**Plscr4 Phospholipid scramblase, Rattus norvegicus [G3V719]**

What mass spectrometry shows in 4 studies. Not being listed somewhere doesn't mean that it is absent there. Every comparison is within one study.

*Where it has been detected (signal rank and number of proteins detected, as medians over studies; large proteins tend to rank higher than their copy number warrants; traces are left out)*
* blood [#640 of 1400 (1 study)]
* submandibular gland [#2300 of 4700 (1 study)]
* glomerulus [#3400 of 6200 (1 study)]
* left ventricle [#3600 of 5400 (1 study)]